Title: Toxoplasma gondii SAG-related sequence SRS46 (TGGT1_214190)

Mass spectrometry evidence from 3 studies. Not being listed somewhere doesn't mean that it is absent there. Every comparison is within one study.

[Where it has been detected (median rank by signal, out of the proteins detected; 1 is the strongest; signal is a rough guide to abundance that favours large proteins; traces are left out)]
- tachyzoites  no. 3200 of 4800 (2 studies, 2700 to 3700)

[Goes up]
- Toxoplasma gondii tachyzoites (RH dKU80 background) complemented with TgPRO, grown in human fibroblasts and isolated; 1% oxygen vs 21% oxygen, in parasites with wild-type TgPRO: 2x (n=3)
- Toxoplasma gondii tachyzoites (RH dKU80 background) complemented with TgPRO, grown in human fibroblasts and isolated; 1% oxygen vs 21% oxygen, in parasites with RNA-binding-deficient TgPRO mutant: 1.6x (n=3)

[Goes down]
- Toxoplasma gondii tachyzoites (RH dKU80 background) complemented with TgPRO, grown in human fibroblasts and isolated; RNA-binding-deficient TgPRO mutant vs wild-type TgPRO, both at ambient 21% oxygen: 2.4x (n=3)
- Toxoplasma gondii tachyzoites (RH dKU80 background) complemented with TgPRO, grown in human fibroblasts and isolated; RNA-binding-deficient TgPRO mutant vs wild-type TgPRO, both at reduced 1% oxygen: 3x (n=3)